Homo sapiens SEPTIN10 Septin-10 [Q9P0V9] (entries 1 to 252 of 756)

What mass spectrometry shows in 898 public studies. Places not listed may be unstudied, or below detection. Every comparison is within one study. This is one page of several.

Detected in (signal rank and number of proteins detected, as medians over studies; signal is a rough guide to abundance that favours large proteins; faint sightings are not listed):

K029A cells [no. 86 of 6600 (1 study)]
CaOV3 cells [no. 600 of 5000 (1 study)]
occipital cortex [no. 520 of 3800 (1 study)]
vestibular schwannoma [no. 220 of 530 (1 study)]
HFE145 cells [no. 500 of 2400 (1 study)]
MKN45 cells [no. 510 of 2400 (1 study)]
dermis [no. 490 of 2300 (3 studies, 400 to 1000)]
A673 cells [no. 800 of 5900 (2 studies, 60 to 1500)]
HCA2 fibroblasts [no. 460 of 2000 (1 study)]
cultured adipocytes [no. 820 of 6000 (1 study)]
H226 cells [no. 610 of 3100 (1 study)]
DU145 cells [no. 880 of 6200 (2 studies, 840 to 920)]
parietal cortex [no. 680 of 3700 (1 study)]
fibroblasts (Homo sapiens with Murine respirovirus) [no. 970 of 7300 (1 study)]
ovary [no. 690 of 3600 (2 studies, 660 to 710)]
low-grade serous ovarian cancer cells [no. 670 of 3400 (1 study)]
epithelial cells [no. 620 of 2900 (1 study)]
CHLA-266 cells [no. 600 of 2700 (1 study)]
HFFF-TERT fibroblasts (Homo sapiens with human cytomegalovirus) [no. 900 of 5800 (1 study)]
head and neck squamous cell carcinoma tumor [no. 1100 of 9200 (1 study)]
JHOC-5 cells [no. 1000 of 6900 (2 studies, 690 to 1300)]
skin tumor [no. 1000 of 6500 (1 study)]
SK-MEL-239 cells [no. 910 of 4700 (1 study)]
ES-2 cells [no. 930 of 4800 (1 study)]
stem cell-derived cardiomyocyte aggregates [no. 860 of 4000 (1 study)]
ACHN cells [no. 800 of 3400 (1 study)]
brainstem [no. 870 of 4000 (1 study)]
NUGC-4 cells [no. 670 of 2300 (1 study)]
urothelial tumor cells [no. 860 of 3700 (1 study)]
Caki-2 cells [no. 660 of 2100 (2 studies, 600 to 710)]
KGN cells [no. 950 of 4100 (3 studies, 780 to 1200)]
prostate cancer organoids [no. 1300 of 7100 (1 study)]
SCaBER cells [no. 1100 of 5400 (1 study)]
LS174T cells [no. 1200 of 6000 (1 study)]
UPMM3 cells [no. 860 of 3200 (1 study)]
thoracic aorta [no. 1200 of 6800 (1 study)]
articular chondrocytes [no. 1300 of 7200 (1 study)]
white matter [no. 850 of 3100 (4 studies, 440 to 1800)]
BJ-5ta cells [no. 1200 of 6400 (1 study)]
RCC4 cells [no. 1200 of 6300 (1 study)]
Panc-1 cells [no. 1200 of 5600 (8 studies, middle half 1100 to 1400)]
Hep3B2.1-7 cells [no. 1300 of 6600 (1 study)]
liver sinusoidal endothelial cells [no. 1300 of 6800 (1 study)]
organotypic epidermis [no. 1300 of 6700 (1 study)]
esophageal epithelium [no. 790 of 2500 (1 study)]
mammary xenograft tumor (Homo sapiens with Mus musculus) [no. 1400 of 8100 (1 study)]
limbal epithelial stem cells [no. 1000 of 4100 (1 study)]
endothelial cells [no. 1100 of 4300 (1 study)]
NT2-D1 cells [no. 1100 of 4800 (1 study)]
451Lu cells [no. 1000 of 4000 (1 study)]
LM3 cells [no. 1200 of 5300 (1 study)]
monocytes (Homo sapiens with Zika virus) [no. 870 of 2800 (1 study)]
A-498 cells [no. 1200 of 5300 (2 studies, 1000 to 1400)]
femoral artery [no. 1000 of 3600 (1 study)]
glioblastoma tumor [no. 930 of 3100 (1 study)]
HLE-B3 cells [no. 1100 of 4600 (1 study)]
SW1990 cells [no. 1400 of 7000 (1 study)]
H1299 cells [no. 1400 of 7300 (3 studies, 880 to 2200)]
sperm [no. 860 of 2600 (9 studies, middle half 670 to 1100)]
U2OS cells [no. 1200 of 5200 (18 studies, middle half 1100 to 1600)]
AsPC-1 cells [no. 1100 of 4000 (3 studies, 1000 to 1900)]
bronchial epithelial cells (Homo sapiens with Severe acute respiratory syndrome coronavirus 2) [no. 1300 of 5400 (1 study)]
A549 cells (Homo sapiens with Human adenovirus C serotype 5) [no. 1300 of 5600 (1 study)]
ERα-CALUX cells [no. 1200 of 4700 (1 study)]
IGROV1 cells [no. 1300 of 5200 (1 study)]
urinary bladder [no. 1200 of 4600 (1 study)]
SUM159PT cells [no. 1300 of 5600 (4 studies, 1200 to 2300)]
Calu-3 cells (Homo sapiens with Severe acute respiratory syndrome coronavirus 2) [no. 1500 of 7400 (4 studies, 1200 to 2500)]
H1688 cells [no. 820 of 2200 (1 study)]
GP2d cells [no. 1500 of 6700 (1 study)]
appendix [no. 800 of 2000 (1 study)]
HT-29 cells [no. 1500 of 7500 (5 studies, 1300 to 2100)]
PANC-1 and stellate cell co-culture [no. 830 of 2200 (1 study)]
right atrium [no. 1300 of 5200 (2 studies, 1100 to 1400)]
subcutaneous adipose tissue [no. 1200 of 4800 (2 studies, 980 to 1500)]
786-O cells [no. 830 of 2200 (1 study)]
SK-MEL-2 cells [no. 1400 of 6600 (1 study)]
bronchial epithelial cells (Homo sapiens with Severe acute respiratory syndrome-related coronavirus) [no. 1300 of 5400 (1 study)]
KURAMOCHI cells [no. 1300 of 5100 (1 study)]
OVCAR-8 cells [no. 1400 of 6000 (3 studies, 1200 to 1700)]
MelJuSo cells [no. 1500 of 6700 (1 study)]
HFFF-TERT fibroblasts [no. 1500 of 6900 (2 studies, 1200 to 1900)]
urothelial tumoroids [no. 1100 of 3800 (1 study)]
seminal vesicle [no. 780 of 1800 (1 study)]
iPSC-derived cardiomyocytes [no. 1400 of 6000 (7 studies, 640 to 2300)]
PC-3 cells [no. 1500 of 6400 (9 studies, middle half 1400 to 1800)]
1321N1 cells [no. 1900 of 11000 (1 study)]
coronary artery endothelial cells [no. 1200 of 3900 (4 studies, 940 to 2300)]
cultured cancer cells [no. 1700 of 8300 (1 study)]
carotid atherosclerotic plaque [no. 1000 of 3000 (2 studies, 740 to 1300)]
H9 embryonic stem cells [no. 1300 of 4600 (1 study)]
skin organoid epidermis [no. 1600 of 7100 (1 study)]
Hs 578T cells [no. 1400 of 5500 (1 study)]
SW1710 cells [no. 950 of 2500 (1 study)]
HFFF-TERT fibroblasts (Homo sapiens with Vaccinia virus) [no. 1600 of 6900 (2 studies, 1300 to 1900)]
NT2 cells [no. 1500 of 6100 (2 studies)]
A1847 cells [no. 1300 of 4400 (1 study)]
triple-negative breast cancer cells [no. 910 of 2300 (1 study)]
N/TERT keratinocytes [no. 1300 of 4700 (1 study)]
intestinal epithelial cell monolayers [no. 1400 of 5500 (1 study)]
GAMG cells [no. 1600 of 7000 (2 studies, 1600 to 1700)]
epidermis [no. 1000 of 2600 (1 study)]
choroid plexus organoids [no. 1600 of 6300 (1 study)]
tumor pericytes [no. 1500 of 5600 (1 study)]
cultured breast cell line [no. 1700 of 6900 (1 study)]
OV81.2 cells [no. 1700 of 7200 (1 study)]
Panc 10.05 cells [no. 1500 of 5500 (1 study)]
MD55A3 cells [no. 1700 of 7700 (1 study)]
sural nerve [no. 610 of 920 (1 study)]
PNT1A cells [no. 1500 of 5300 (1 study)]
left atrium [no. 1500 of 5300 (1 study)]
HFF-1 cells [no. 1700 of 7200 (2 studies, 1300 to 2100)]
pancreatic stellate cells [no. 1000 of 2600 (2 studies, 630 to 1400)]
induced hepatocytes [no. 1600 of 5900 (1 study)]
MNT-1 cells [no. 1500 of 5800 (2 studies, 1200 to 1900)]
HaCaT cells [no. 1400 of 4900 (6 studies, 900 to 2000)]
A549-hACE2 cells [no. 1700 of 6700 (1 study)]
enteroids [no. 1600 of 6300 (1 study)]
MCF10A cells [no. 1600 of 6300 (7 studies, 1100 to 3500)]
A549-hACE2 cells (Homo sapiens with Severe acute respiratory syndrome coronavirus 2) [no. 1700 of 6700 (1 study)]
HBLAK cells [no. 1000 of 2400 (1 study)]
cartilage chondrocytes [no. 1200 of 3100 (1 study)]
NCI-H2030 cells [no. 1600 of 5600 (2 studies, 1200 to 1900)]
NCI-H838 cells [no. 1200 of 3100 (1 study)]
hTERT RPE-1 cells [no. 1800 of 7100 (3 studies, 1300 to 2000)]
iris [no. 1100 of 2800 (1 study)]
epidermis of skin equivalent [no. 1300 of 3700 (1 study)]
HUVEC-CS cells [no. 1600 of 5900 (1 study)]
left atrial appendage [no. 980 of 2200 (1 study)]
luminal progenitor cells [no. 1600 of 5800 (1 study)]
RPTEC/TERT1 cells [no. 1200 of 3300 (2 studies, 1100 to 1300)]
pericytes [no. 1700 of 6500 (1 study)]
WPMY-1 cells [no. 1200 of 3100 (1 study)]
LS1034 cells [no. 1900 of 7900 (1 study)]
bronchial epithelial cells [no. 1400 of 4600 (2 studies, 1400 to 1500)]
OE19 cells [no. 1200 of 3200 (1 study)]
endothelial colony forming cells [no. 2000 of 8300 (1 study)]
hESC-derived organoids [no. 1800 of 7200 (1 study)]
retinal pigment epithelium [no. 1800 of 7100 (1 study)]
BEAS-2B cells [no. 1500 of 5100 (2 studies, 1200 to 1900)]
KYSE-270 cells [no. 2000 of 8300 (1 study)]
U-87 MG cells [no. 1900 of 7400 (3 studies, 1000 to 2300)]
colon cancer cells [no. 1700 of 6100 (1 study)]
MDA-MB-468 cells [no. 1500 of 4800 (4 studies, 1300 to 1700)]
skin [no. 1300 of 3400 (11 studies, middle half 1200 to 1700)]
A549 cells (Homo sapiens with Influenza A virus) [no. 1900 of 7100 (4 studies, 1300 to 2000)]
embryoid bodies [no. 1900 of 7200 (1 study)]
SNU-387 cells [no. 1800 of 6300 (2 studies, 890 to 2600)]
umbilical vein endothelial cells [no. 1700 of 5600 (4 studies, 1200 to 2800)]
cancer cell lines [no. 1900 of 6900 (2 studies, 1600 to 2100)]
lentoid bodies [no. 2100 of 8700 (1 study)]
RPE1 cells [no. 1400 of 3800 (4 studies, 1200 to 1600)]
hepatic stellate cells [no. 1800 of 6400 (1 study)]
testis [no. 1400 of 3900 (2 studies, 970 to 1800)]
lung microvascular endothelial cells [no. 1500 of 4600 (1 study)]
induced pluripotent stem cells [no. 1900 of 7000 (18 studies, middle half 1700 to 2100)]
UM-UC-3 cells [no. 1500 of 4100 (2 studies, 1100 to 1800)]
Caki-1 cells [no. 1200 of 2800 (2 studies, 970 to 1400)]
NCI-H292 cells [no. 1000 of 2000 (1 study)]
A549 cells [no. 1800 of 6400 (24 studies, middle half 1400 to 2100)]
synovial membrane [no. 1900 of 7000 (1 study)]
SK-N-SH cells (Homo sapiens with West Nile virus) [no. 1300 of 3200 (1 study)]
cancer-associated fibroblasts [no. 1900 of 6700 (2 studies, 1500 to 2300)]
QH cells [no. 1400 of 3500 (1 study)]
T24 cells [no. 1800 of 5700 (3 studies, 1400 to 1800)]
SNU-423 cells [no. 1900 of 6600 (1 study)]
Ewing sarcoma cells [no. 2000 of 7300 (1 study)]
NCI-H1975 cells [no. 1700 of 5500 (2 studies, 1200 to 2300)]
colon submucosa/wall [no. 1300 of 3000 (1 study)]
frontal cortex [no. 1500 of 4100 (3 studies, 1500 to 4100)]
cortical organoids [no. 1500 of 4100 (2 studies, 1100 to 2000)]
temporal lobe [no. 1400 of 3800 (1 study)]
high-grade glioma [no. 1400 of 3500 (2 studies, 1100 to 1600)]
cytotrophoblast progenitor cells [no. 1300 of 2900 (1 study)]
SK-MEL-28 cells [no. 2000 of 7000 (2 studies, 1900 to 2100)]
medulla oblongata [no. 1300 of 2900 (1 study)]
HUVEC [no. 1900 of 6500 (5 studies, 1300 to 2000)]
esophagus [no. 1600 of 4600 (4 studies, 1300 to 2400)]
placenta barrier model [no. 2000 of 7000 (1 study)]
pancreas [no. 1700 of 5400 (2 studies, 980 to 2500)]
AC16 cells [no. 1900 of 6500 (2 studies, 1800 to 2000)]
ovarian clear cell carcinoma cells [no. 1900 of 6100 (1 study)]
UPMM2 cells [no. 1300 of 3000 (1 study)]
adrenal medulla [no. 1200 of 2400 (1 study)]
pericytes (Homo sapiens with Human immunodeficiency virus 1 with Severe acute respiratory syndrome coronavirus 2) [no. 1900 of 6500 (1 study)]
SK-N-SH cells [no. 1400 of 3300 (1 study)]
cerebral organoids [no. 2000 of 6800 (5 studies, 1300 to 3500)]
skeletal muscle myotubes [no. 1400 of 3400 (2 studies, 1100 to 1700)]
AGS cells [no. 1800 of 5300 (3 studies, 1800 to 2000)]
Ewing sarcoma xenograft tumors (Homo sapiens with Mus musculus) [no. 1800 of 5600 (1 study)]
PEO1 cells [no. 1900 of 6300 (1 study)]
liver endothelial cells [no. 2300 of 8400 (1 study)]
pluripotent stem cells [no. 1900 of 5600 (1 study)]
internal thoracic artery endothelial cells [no. 1400 of 3000 (1 study)]
A431 cells [no. 2200 of 7900 (3 studies, 1700 to 2500)]
cardiac organoids [no. 1800 of 5200 (2 studies, 1700 to 1900)]
SU.86.86 cells [no. 2200 of 7900 (1 study)]
HPDE cells [no. 1300 of 2500 (1 study)]
SK-N-SH cells (Homo sapiens with Japanese encephalitis virus) [no. 1400 of 3200 (1 study)]
AC16 cells (Homo sapiens with Severe acute respiratory syndrome coronavirus 2) [no. 1700 of 4400 (1 study)]
HFFF-TERT fibroblasts (Homo sapiens with Human betaherpesvirus 5) [no. 2100 of 7000 (2 studies, 1200 to 3100)]
MEL202 R625G-DEG cells [no. 2200 of 7900 (1 study)]
iPSC-derived cardiomyocyte differentiation culture [no. 1700 of 4400 (1 study)]
LGG275 astrocytoma cells [no. 1800 of 5300 (1 study)]
granulosa cells [no. 1700 of 4600 (3 studies, 1200 to 2300)]
SW480 cells [no. 2100 of 6900 (7 studies, 1000 to 3000)]
myotubes [no. 1500 of 3500 (2 studies, 1400 to 1600)]
patient-derived tumoroids [no. 2100 of 6600 (1 study)]
HBEC3-KT cells [no. 1700 of 4600 (1 study)]
pancreatic cancer cells [no. 2000 of 6300 (3 studies, 1500 to 2300)]
muscle-tendon tissue [no. 1400 of 3000 (1 study)]
pericytes (Homo sapiens with Severe acute respiratory syndrome coronavirus 2) [no. 2100 of 6500 (1 study)]
trigeminal ganglion [no. 1200 of 2300 (1 study)]
iPSC-derived cardiac cells [no. 2100 of 6800 (1 study)]
OECM-1 cells [no. 2100 of 6700 (1 study)]
mitral valve [no. 1400 of 3000 (1 study)]
UPMD2 cells [no. 1400 of 3200 (1 study)]
SCC13 cells [no. 1700 of 4400 (1 study)]
cardiac endothelial cells [no. 2400 of 8400 (1 study)]
iPSC-derived podocytes [no. 1500 of 3400 (1 study)]
olfactory bulb [no. 1400 of 3000 (2 studies, 1300 to 1600)]
Calu-3 cells [no. 2200 of 7400 (2 studies, 1500 to 3000)]
aortic smooth muscle cells [no. 1900 of 5300 (1 study)]
A431/CCKBR cells [no. 1500 of 3500 (1 study)]
lung [no. 1500 of 3400 (9 studies, middle half 1000 to 1700)]
PC-3 and PC-3M cells [no. 1300 of 2600 (1 study)]
bladder cancer cell lines [no. 1800 of 4900 (1 study)]
HCCLM3 cells [no. 2000 of 5800 (1 study)]
blood outgrowth endothelial cells [no. 2400 of 8300 (1 study)]
right ventricle myocardium [no. 1300 of 2600 (1 study)]
lung endothelial cells [no. 2400 of 8500 (1 study)]
NCI-H1650 cells [no. 1500 of 3300 (1 study)]
A549 cells (Homo sapiens with Influenza B virus) [no. 1900 of 5300 (1 study)]
H4 cells [no. 1900 of 5100 (1 study)]
intestinal organoid monolayers (Homo sapiens with microbial community) [no. 2100 of 6300 (1 study)]
myocardium [no. 2000 of 6000 (1 study)]
BxPC-3 cells [no. 1500 of 3300 (3 studies, 1300 to 1500)]
temporal artery [no. 1700 of 4200 (1 study)]
HepaRG cells [no. 1300 of 2200 (2 studies, 890 to 1600)]
HPNE cells [no. 1900 of 4900 (1 study)]
paraganglioma [no. 1600 of 3500 (1 study)]
OMM2.5 cells [no. 1600 of 3400 (1 study)]
patient-derived glioblastoma cells [no. 1700 of 4100 (1 study)]
Capan-2 cells [no. 1600 of 3700 (2 studies, 1500 to 1700)]
differentiated neurons [no. 1500 of 3200 (1 study)]
glomerulus [no. 1200 of 1800 (4 studies, 780 to 2000)]
pancreatic tumor epithelium [no. 1500 of 3200 (1 study)]
olfactory mucosa [no. 1600 of 3300 (1 study)]
HCT116 cells [no. 2000 of 5400 (29 studies, middle half 1800 to 2200)]
H1792 cells [no. 1500 of 2900 (1 study)]
aortic valve [no. 1700 of 3800 (1 study)]
HaCaT cells (Homo sapiens with Human alphaherpesvirus 1) [no. 2100 of 5800 (1 study)]